Mus musculus Map3k3 (Mitogen-activated protein kinase kinase kinase 3) [Q61084]

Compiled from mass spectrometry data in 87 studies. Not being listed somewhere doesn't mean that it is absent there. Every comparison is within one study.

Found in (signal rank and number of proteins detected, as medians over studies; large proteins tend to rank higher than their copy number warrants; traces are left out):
nucleus pulposus; rank 290 of 4300 (1 study)
saliva; rank 470 of 2700 (1 study)
stomach; rank 1200 of 7700 (1 study)
forearm bone; rank 1200 of 6400 (1 study)
pelvis; rank 1200 of 6100 (1 study)
femur; rank 1200 of 6200 (1 study)
calvaria; rank 1200 of 4600 (1 study)
intestinal epithelial cells; rank 1900 of 7300 (1 study)
mast cells; rank 1800 of 6600 (1 study)
aorta; rank 1600 of 4800 (1 study)
bone marrow inflammatory monocytes; rank 2100 of 6700 (1 study)
C2C12 cells; rank 2200 of 7200 (1 study)
sciatic nerve; rank 2200 of 6800 (2 studies, 580 to 3900)
paw skin; rank 2400 of 6900 (2 studies, 2300 to 2400)
bEnd.3 cells; rank 2200 of 5300 (2 studies, 780 to 3600)
ovary; rank 2700 of 7900 (1 study)
thoracic aorta; rank 2900 of 7900 (1 study)
mIMCD3 cells; rank 2400 of 5400 (1 study)
adipose tissue; rank 2700 of 6500 (1 study)
naive CD4+ T cells; rank 2300 of 4500 (1 study)
striatum; rank 3000 of 7800 (1 study)
pluripotent stem cells; rank 2900 of 7000 (1 study)
hepatoma cells; rank 3300 of 8600 (1 study)
liver endothelial cells; rank 2300 of 4100 (1 study)
activated CD4+ T cells; rank 2500 of 4600 (2 studies, 2200 to 2800)
subcutaneous white adipose tissue; rank 3100 of 6900 (2 studies, 2600 to 3600)
bone marrow neutrophils; rank 2500 of 4200 (1 study)
gonadal white adipocytes; rank 3300 of 7600 (1 study)
IMG microglial cells; rank 3400 of 8100 (1 study)
lung neutrophils; rank 2500 of 4000 (2 studies, 2400 to 2600)
pancreas; rank 3500 of 7900 (1 study)
CD4+ T cells; rank 3400 of 7200 (2 studies, 3300 to 3500)
γδT17 cells; rank 3200 of 6100 (1 study)
kidney glomerulus; rank 3900 of 8800 (1 study)
lung; rank 3800 of 7900 (5 studies, 730 to 5700)
embryonic stem cells; rank 3300 of 6200 (4 studies, 1200 to 5000)
spinal cord macrophages; rank 3900 of 8400 (1 study)
cultured microglia; rank 3700 of 7000 (1 study)
peritoneal macrophages; rank 3600 of 6800 (1 study)
splenic red pulp macrophages; rank 3600 of 6400 (1 study)
liver sinusoidal endothelial cells; rank 3600 of 6500 (1 study)
CD8+ T cells; rank 3800 of 6700 (3 studies, 2000 to 3900)
spermatocytes; rank 3900 of 7000 (1 study)
microglia; rank 4000 of 6800 (4 studies, 2200 to 4600)
glomerulus; rank 3800 of 6300 (1 study)
testis; rank 4500 of 8400 (1 study)
glomeruli; rank 4900 of 9700 (1 study)
B cells; rank 3900 of 6000 (1 study)
bone marrow-derived macrophages; rank 4200 of 7100 (4 studies, 3100 to 5000)
astrocytes; rank 4100 of 6200 (1 study)
embryonic fibroblasts; rank 4700 of 8200 (3 studies, 4400 to 6200)
cortical astrocytes; rank 4300 of 6500 (1 study)
spleen; rank 5000 of 8500 (2 studies, 4500 to 5600)
thymus; rank 4900 of 8000 (1 study)
T cells; rank 4800 of 7400 (1 study)
spermatogonia; rank 4800 of 7300 (1 study)
podocytes; rank 4900 of 7400 (1 study)
anterior presomitic mesoderm; rank 5000 of 7500 (1 study)
lymph node T cells; rank 4800 of 7000 (1 study)
somites; rank 5000 of 7500 (1 study)
posterior presomitic mesoderm; rank 5100 of 7400 (1 study)
Hepa 1-6 cells; rank 5200 of 7800 (1 study)
blood progenitor cells; rank 5500 of 8300 (1 study)

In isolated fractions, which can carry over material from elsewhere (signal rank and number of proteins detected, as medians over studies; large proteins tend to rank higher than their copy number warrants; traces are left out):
bone marrow neutrophils, neutrophil extracellular traps; rank 1000 of 4600 (1 study)
brain microvessels, microvascular fragments; rank 2200 of 9100 (1 study)

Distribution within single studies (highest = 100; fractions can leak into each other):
cultured microglia 100, microglia 13, BV-2 cells 6
dorsal root ganglion 100, paw skin 75, sciatic nerve 34

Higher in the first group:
Myc knockout vs control [splenic follicular B cells from mice, sorted and activated in culture with anti-IgM and IL-4 for 24 h]: 1.7× (n=3)
48 h of epiblast-like cell induction vs untreated [mouse embryonic stem cells (E14TG2a) differentiated towards epiblast-like cells]: quantified only in 48 h (n=4)
72 h of epiblast-like cell induction vs untreated [mouse embryonic stem cells (E14TG2a) differentiated towards epiblast-like cells]: quantified only in 72 h (n=4)
CCl4 vs olive oil control [liver of male C57BL/6 mice]: 1.4× (n=3)
lanifibranor (30 mg/kg, 21 days) vs vehicle [liver of female Lal-/- (lysosomal acid lipase-deficient) mice]: 2.1× (n=4)
4 weeks vs 1 week of age [spleen of C57BL/6J mice]: 1.7× (n=10)

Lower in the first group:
LPS + IL-4 stimulation vs naive [primary B cells from mouse lymph nodes, activated in culture]: 2.1× (n=3)
activated vs naive [primary B cells from mouse lymph nodes]: 3× (n=3)
anti-CD40 (40 h) vs naive [B cells purified from lymph nodes of adult C57BL/6 mice]: 1.6× (n=3)
anti-CD40 + IL-4 (40 h) vs naive [B cells purified from lymph nodes of adult C57BL/6 mice]: 1.9× (n=3)
anti-IgM (40 h) vs naive [B cells purified from lymph nodes of adult C57BL/6 mice]: 8.2× (n=3)
anti-IgM + anti-CD40 (40 h) vs naive [B cells purified from lymph nodes of adult C57BL/6 mice]: 4.8× (n=3); this study has 2 more such comparisons
CD3/CD28 activation for 24 h vs non-stimulated, empty vector [primary CD4+ T cells from mice transduced with an empty vector]: 1.6× (n=4)
CD3/CD28 activation for 48 h vs non-stimulated, empty vector [primary CD4+ T cells from mice transduced with an empty vector]: 1.7× (n=4)
CD3/CD28 stimulation for 48 h vs not stimulated, Foxk1 knockout [CD8+ T cells from wild-type mice]: 2× (n=4)
NPLC0393 vs no NPLC0393, both with CCl4 [liver of male C57BL/6 mice]: 1.4× (n=3)
IL-4 vs untreated [cultured primary mouse mast cells]: 1.7× (n=4)
IgE, IL-4 and IL-33 vs untreated [cultured primary mouse mast cells]: 1.9× (n=4)
APP NL-G-F knock-in vs wild type, 12 months old [CD11b-positive microglia isolated from cerebrum of mice]: 1.7× (n=3)
cold (5 °C) vs thermoneutral (30 °C), 3 weeks [subcutaneous white adipose tissue of male C57BL/6J mice]: 1.6× (n=5)

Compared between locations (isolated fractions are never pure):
cTECs vs mTECs [Mus musculus]: 2.2× lower (n=3)
lung vs liver, ZT7 [Mus musculus nuclear extract]: 7.3× higher (n=3)
lung vs liver, ZT10 [Mus musculus nuclear extract]: 4.4× higher (n=3)

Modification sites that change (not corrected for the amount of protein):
S145 phosphorylation (Q61084): dexamethasone vs untreated, both insulin-stimulated [mouse 3T3-L1 adipocytes differentiated in culture]: 2.8× higher (n=4)
S147 phosphorylation (Q61084): dexamethasone vs untreated, both insulin-stimulated [mouse 3T3-L1 adipocytes differentiated in culture]: 2.9× higher (n=4)
S166 phosphorylation (Q61084): insulin stimulation vs no insulin, both untreated [3T3-L1 adipocytes differentiated in culture from fibroblasts]: 4.3× higher (n=4)
S166 phosphorylation (Q61084): insulin (100 nM, 10 min) vs no insulin, in control cells [mouse 3T3-L1 adipocytes differentiated in culture]: quantified only in control insulin (n=6)
S166 phosphorylation (Q61084): insulin (100 nM, 10 min) vs no insulin, in dexamethasone-treated cells [mouse 3T3-L1 adipocytes differentiated in culture]: 4.3× higher (n=4)
S166 phosphorylation (Q61084): insulin (100 nM, 10 min) vs no insulin, in MPQ-treated cells [mouse 3T3-L1 adipocytes differentiated in culture]: quantified only in MPQ insulin (n=4)
S166 phosphorylation (Q61084): dexamethasone vs untreated, both insulin-stimulated [mouse 3T3-L1 adipocytes differentiated in culture]: 2.5× higher (n=4)
S166 phosphorylation (Q61084): EPO vs untreated, wild-type JAK2 [mouse Ba/F3 pro-B cells expressing JAK2]: 2.3× higher (n=4)
S166 phosphorylation (Q61084): ruxolitinib and EPO vs EPO alone, wild-type JAK2 [mouse Ba/F3 pro-B cells expressing JAK2]: 4.7× lower (n=4)
S166 phosphorylation (Q61084): Ybx1 shRNA knockdown vs non-targeting shRNA [mouse Ba/F3 pro-B cells expressing JAK2 V617F]: 2.7× higher (n=4)
S169 phosphorylation (Q61084): EPO vs untreated, wild-type JAK2 [mouse Ba/F3 pro-B cells expressing JAK2]: 1.9× higher (n=4)
S176 phosphorylation (Q61084): Fgfr2 lacking exon 18 fused to Bicc1 vs full-length Fgfr2 fused to Bicc1 [mouse NMuMG mammary epithelial cells stably expressing the indicated construct]: 1.9× lower (n=3)
S237 phosphorylation (Q61084): EPO vs untreated, wild-type JAK2 [mouse Ba/F3 pro-B cells expressing JAK2]: 1.6× higher (n=4)
S237 phosphorylation (Q61084): 32 °C vs 37 °C, both in 350 mOsm/l medium [quiescent primary lung fibroblasts from mice, grown to confluence in culture]: 1.4× higher (n=2)
S250 phosphorylation (Q61084): dexamethasone vs untreated, both insulin-stimulated [mouse 3T3-L1 adipocytes differentiated in culture]: 1.6× higher (n=4)
S337 phosphorylation (Q61084): insulin stimulation vs no insulin, both untreated [3T3-L1 adipocytes differentiated in culture from fibroblasts]: quantified only in control insulin (n=4)
S337 phosphorylation (Q61084): insulin (100 nM, 10 min) vs no insulin, in control cells [mouse 3T3-L1 adipocytes differentiated in culture]: quantified only in control insulin (n=6)
S337 phosphorylation (Q61084): insulin (100 nM, 10 min) vs no insulin, in dexamethasone-treated cells [mouse 3T3-L1 adipocytes differentiated in culture]: quantified only in dex insulin (n=4)
S337 phosphorylation (Q61084): antimycin A vs untreated, both insulin-stimulated [mouse 3T3-L1 adipocytes differentiated in culture]: 2.3× lower (n=4)
S337 phosphorylation (Q61084): HBSS starvation (1 h) vs fed DMEM, in ULK1-re-expressing cells [ULK1/ULK2 double knockout mouse embryonic fibroblasts]: 2.6× lower (n=5)
S337 phosphorylation (Q61084): 4OHT induction of cRAF-ErT2 (2 h) vs non-induced, both with DMSO [Erk1-knockout, Erk2-null mouse embryonic stem cells expressing analogue-sensitive Erk2 Q103A and inducible cRAF-ErT2]: 1.8× higher (n=3)
S337 and/or S340 phosphorylation (Q61084): JAK2 V617F vs wild-type JAK2, both untreated [mouse Ba/F3 pro-B cells expressing JAK2]: 2.3× higher (n=4)
S337 and/or S340 phosphorylation (Q61084): EPO vs untreated, wild-type JAK2 [mouse Ba/F3 pro-B cells expressing JAK2]: 3.3× higher (n=4)
S337 and/or S340 phosphorylation (Q61084): ruxolitinib and EPO vs EPO alone, wild-type JAK2 [mouse Ba/F3 pro-B cells expressing JAK2]: quantified only in WT EPO (n=4)
S340 phosphorylation (Q61084): insulin (100 nM, 10 min) vs no insulin, in control cells [mouse 3T3-L1 adipocytes differentiated in culture]: 1.9× lower (n=6)
S340 phosphorylation (Q61084): 4OHT induction of cRAF-ErT2 (2 h) vs non-induced, both with DMSO [Erk1-knockout, Erk2-null mouse embryonic stem cells expressing analogue-sensitive Erk2 Q103A and inducible cRAF-ErT2]: 1.5× higher (n=3)
Y155 phosphotyrosine (Q61084): Fgfr2 lacking exon 18 vs full-length Fgfr2 [mouse NMuMG mammary epithelial cells stably expressing the indicated construct]: 2.1× lower (n=3)